# Activating signal cointegrator 1 complex subunit 1 (Ascc1) in Mus musculus [Q9D8Z1]

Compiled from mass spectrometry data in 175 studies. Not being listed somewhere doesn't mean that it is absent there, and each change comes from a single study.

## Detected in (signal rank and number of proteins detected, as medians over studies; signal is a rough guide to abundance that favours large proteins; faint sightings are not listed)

* bone marrow inflammatory monocytes  no. 1700 of 6700 (1 study)
* Hepa 1-6 cells  no. 1800 of 6100 (2 studies, 1100 to 2500)
* NSC-34 cells  no. 1900 of 6300 (1 study)
* immortalized macrophages  no. 1800 of 4900 (1 study)
* N9 microglia  no. 2100 of 6300 (1 study)
* Th17 cells  no. 2100 of 6000 (1 study)
* muscle stem cells  no. 2300 of 6900 (1 study)
* ML-1 cells  no. 2400 of 7000 (1 study)
* C2C12 cells  no. 2300 of 6100 (2 studies, 1200 to 3300)
* pancreatic islets  no. 2800 of 8500 (2 studies, 2600 to 3000)
* cortical astrocytes  no. 2600 of 6500 (1 study)
* podocytes  no. 2800 of 7400 (1 study)
* MH22a cells  no. 2700 of 6300 (1 study)
* bone marrow  no. 2900 of 7600 (2 studies, 2100 to 3800)
* visceral adipose tissue  no. 3200 of 8700 (1 study)
* spinal cord macrophages  no. 3200 of 8400 (1 study)
* pancreas  no. 3100 of 7400 (2 studies, 2900 to 3200)
* subcutaneous adipose tissue  no. 3300 of 8700 (1 study)
* Paneth cells (Mus musculus with Salmonella enterica)  no. 2500 of 4600 (1 study)
* mini-oocytes  no. 2900 of 6000 (1 study)
* microglia  no. 3400 of 8500 (2 studies, 3300 to 3600)
* large intestine  no. 3200 of 7300 (1 study)
* splenic red pulp macrophages  no. 3100 of 6400 (1 study)
* lymph node T cells  no. 3200 of 7000 (1 study)
* immortalized bone marrow-derived macrophages  no. 2900 of 5700 (2 studies, 2500 to 3300)
* Th2 cells  no. 3300 of 7200 (2 studies, 2300 to 4300)
* MIN6 cells  no. 2900 of 5600 (2 studies, 1400 to 4400)
* RAW264.7 cells  no. 3100 of 6200 (1 study)
* jejunum  no. 3400 of 7600 (2 studies, 2600 to 4300)
* pancreatic cancer organoids  no. 2800 of 5100 (1 study)
* Ba/F3 cells  no. 2800 of 4900 (1 study)
* midbrain  no. 2900 of 5100 (1 study)
* dorsal root ganglion  no. 3800 of 8800 (2 studies, 3600 to 4000)
* somites  no. 3500 of 7500 (1 study)
* Paneth cells  no. 2800 of 4600 (1 study)
* MII oocytes  no. 3000 of 5200 (2 studies, 2700 to 3200)
* primary neurons  no. 3900 of 9200 (1 study)
* brown adipose tissue  no. 3300 of 6300 (2 studies, 2800 to 3700)
* late 1-cell embryo  no. 3000 of 5200 (2 studies, 2900 to 3100)
* mIMCD3 cells  no. 3100 of 5400 (1 study)
* ovary  no. 3400 of 6900 (2 studies, 2200 to 4700)
* neuroblastoma tumor  no. 3800 of 8200 (2 studies, 3200 to 4300)
* sciatic nerve  no. 3500 of 7000 (3 studies, 3300 to 4900)
* fibroblasts  no. 3700 of 7900 (1 study)
* posterior presomitic mesoderm  no. 3700 of 7400 (1 study)
* anterior presomitic mesoderm  no. 3700 of 7500 (1 study)
* hepatocytes  no. 3800 of 7700 (2 studies, 2700 to 4900)
* IMG microglial cells  no. 3800 of 7700 (2 studies, 3400 to 4300)
* embryonic stem cells  no. 3400 of 5900 (12 studies, middle half 2900 to 4000)
* full-grown oocytes  no. 2900 of 4200 (1 study)
* Neuro-2a cells  no. 3800 of 7200 (2 studies, 2800 to 4800)
* bone marrow-derived macrophages  no. 3500 of 6300 (6 studies, 3100 to 3700)
* spinal cord stem cell cultures  no. 3900 of 7700 (1 study)
* liver  no. 3600 of 6400 (26 studies, middle half 3100 to 3900)
* striatum  no. 3800 of 7000 (2 studies, 2800 to 4700)
* gastruloids  no. 3200 of 5000 (1 study)
* round spermatids  no. 3800 of 7000 (1 study)
* NIH-3T3 cells  no. 3600 of 6200 (2 studies, 3400 to 3800)
* cortical neurons  no. 4200 of 8600 (1 study)
* thymus  no. 4000 of 7900 (2 studies, 3700 to 4400)
* B16-F10 cells  no. 3900 of 7400 (1 study)
* embryonic fibroblasts  no. 3700 of 6700 (13 studies, middle half 3300 to 4200)
* paw skin  no. 3800 of 6900 (2 studies)
* tenocytes  no. 3600 of 6200 (1 study)
* hepatoma cells  no. 4300 of 8600 (1 study)
* T cells  no. 3800 of 6800 (2 studies, 3700 to 4000)
* LLC cells  no. 3400 of 5500 (1 study)
* forebrain  no. 4100 of 7600 (1 study)
* gonadal adipose tissue  no. 3800 of 6400 (1 study)
* cultured microglia  no. 4000 of 7000 (1 study)
* testis  no. 4200 of 7800 (4 studies, 3900 to 5900)
* lung  no. 4200 of 7700 (4 studies, 3000 to 5300)
* LM3 cells  no. 3600 of 5800 (1 study)
* BMA3.1A7 cells  no. 3600 of 5500 (1 study)
* stomach  no. 4200 of 7700 (2 studies, 3100 to 5300)
* spermatogonia  no. 3700 of 5900 (2 studies, 3100 to 4300)
* activated B cells  no. 4300 of 7800 (2 studies, 4200 to 4300)
* lung adenocarcinoma cells  no. 3600 of 5500 (1 study)
* skin fibroblasts  no. 3600 of 5400 (1 study)
* small intestine  no. 3800 of 6000 (2 studies, 3000 to 4700)
* CD4+ T cells  no. 4200 of 7200 (4 studies, 4000 to 4700)
* brain endothelial cells  no. 4300 of 7200 (1 study)
* CD8+ T cells  no. 4200 of 7100 (7 studies, 3200 to 5100)
* blood progenitor cells  no. 4600 of 8300 (1 study)
* spermatocytes  no. 4300 of 7000 (1 study)
* peritoneal macrophages  no. 4300 of 6800 (1 study)
* spleen  no. 4700 of 8200 (6 studies, 2400 to 5000)
* retina  no. 4200 of 6500 (2 studies, 3900 to 4500)
* pancreatic cancer cells  no. 4400 of 7100 (1 study)
* embryo head  no. 4500 of 7400 (1 study)
* colon  no. 4900 of 8800 (3 studies, 2200 to 5000)
* subcutaneous white adipose tissue  no. 4100 of 6100 (1 study)
* brain  no. 4800 of 7700 (6 studies, 3900 to 5400)
* colon epithelial cells  no. 4700 of 7300 (2 studies)
* BV-2 cells  no. 4600 of 7100 (2 studies, 4200 to 5000)
* B cells  no. 4800 of 7500 (1 study)
* kidney  no. 4700 of 6800 (7 studies, 3300 to 5100)
* hematopoietic progenitor cells  no. 4600 of 6600 (1 study)
* cerebral cortex  no. 5400 of 8600 (1 study)
* glomeruli  no. 5800 of 9700 (1 study)

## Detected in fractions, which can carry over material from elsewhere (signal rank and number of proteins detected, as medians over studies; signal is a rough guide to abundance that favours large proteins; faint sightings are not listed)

* bone marrow, membranes  no. 2400 of 8900 (1 study)
* bone marrow, cytoplasm  no. 2400 of 8000 (1 study)

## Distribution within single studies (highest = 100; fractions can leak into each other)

* liver 100, kidney 63, brain 43
* bone marrow 100, spleen 84, liver 81, stomach 70, down to subcutaneous white adipose tissue 41
* sciatic nerve 100, dorsal root ganglion 89, paw skin 73, dorsal spinal cord 35
* fractions of neural stem cells: cytosol 100, whole 68, nucleus 28

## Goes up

* LPS + IL-4 stimulation vs naive — primary B cells from mouse lymph nodes, activated in culture — 2.1-fold (n=3)
* LPS and IL-4 (24 h) vs naive — CD19+ B cells sorted from lymph nodes of adult C57BL/6 mice — 1.8-fold (n=3)
* anti-CD40 + IL-4 (40 h) vs naive — B cells purified from lymph nodes of adult C57BL/6 mice — 2-fold (n=3)
* anti-IgM + anti-CD40 (40 h) vs naive — B cells purified from lymph nodes of adult C57BL/6 mice — 1.5-fold (n=3)
* anti-IgM + anti-CD40 + IL-4 (40 h) vs naive — B cells purified from lymph nodes of adult C57BL/6 mice — 1.6-fold (n=3)
* anti-IgM + IL-4 (40 h) vs naive — B cells purified from lymph nodes of adult C57BL/6 mice — 1.7-fold (n=3)
* 72 h of epiblast-like cell induction vs untreated — mouse embryonic stem cells (E14TG2a) differentiated towards epiblast-like cells — 1.6-fold (n=4)
* 2iL to serum/LIF for 7 days vs 2iL — mouse E14Tg2a embryonic stem cells — 1.6-fold (n=3)
* LPS (6 h) vs untreated — immortalized mouse macrophages (wild type) — 1.5-fold (n=3)
* ethanol vs untreated, in Bbs4 knockout cells — mouse kidney medullary (KM) cells — quantified only in Bbs4 KO EtOH (n=3)

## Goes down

* 4 weeks vs 1 week of age — brain of C57BL/6J mice — 2.3-fold (n=9)
* IgE and IL-4 vs untreated — cultured primary mouse mast cells — 1.6-fold (n=4)
* lean-mouse adipocyte EVs (SEC) vs vehicle — SILAC heavy-labelled mouse MIN6 insulinoma cells — 2.2-fold (n=4)
* lean-mouse adipocyte EVs (ultracentrifugation) vs vehicle — SILAC heavy-labelled mouse MIN6 insulinoma cells — 1.6-fold (n=4)
* obese-mouse adipocyte EVs (ultracentrifugation) vs vehicle — SILAC heavy-labelled mouse MIN6 insulinoma cells — 1.5-fold (n=4)
* postnatal day 15 vs day 10 — oocytes isolated from mouse ovaries — 1.7-fold (n=6)

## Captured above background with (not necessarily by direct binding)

* 5' triphosphate ssRNA vs 5' hydroxyl ssRNA — nucleic acid affinity pull-downs from lysates of mouse RAW 264.7 macrophages — quantified only in ssRNA-PPP (n=4)

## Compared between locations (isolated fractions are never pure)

* dorsal spinal cord vs dorsal root ganglia — Mus musculus — 2.5-fold lower (n=6)
* kidney vs brain — Mus musculus — 1.4-fold higher (n=2)
* kidney vs liver, ZT7 — Mus musculus nuclear extract — 2.1-fold lower (n=3)
* Lgr5-high cells vs Lgr5-low cells — Mus musculus — 2.1-fold lower (n=12)
* liver vs brain — Mus musculus — 2.3-fold higher (n=2)
* lung vs liver, ZT7 — Mus musculus nuclear extract — 2.3-fold lower (n=3)
* nucleus vs whole cell input — mouse neural stem cells — 2-fold lower (n=4)
* nucleus vs cytosol — mouse neural stem cells — 3-fold lower (n=4)

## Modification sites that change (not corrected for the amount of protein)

* S63 phosphorylation (Q9D8Z1): etoposide (0.5 µM, 4 h) vs untreated — mouse embryonic stem cells grown in SILAC medium — 1.6-fold higher (n=2)